PA0951 (UPF0761 membrane protein PA0951), Pseudomonas aeruginosa [Q9I507]

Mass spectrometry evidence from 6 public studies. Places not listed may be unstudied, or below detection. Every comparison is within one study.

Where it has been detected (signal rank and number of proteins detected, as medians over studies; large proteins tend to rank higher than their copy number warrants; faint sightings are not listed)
* cultured cells (Pseudomonas aeruginosa with Pseudomonas phage WCHPA-P1)	no. 1800 of 3400 (1 study)
* cultured cells	no. 2400 of 3800 (5 studies, 1300 to 2600)

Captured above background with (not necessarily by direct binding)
* 10 µM D3 probe enrichment vs DMSO [streptavidin enrichments of D3 probe-labelled proteins from Pseudomonas aeruginosa PAO1 cells]: 2.2x (n=4)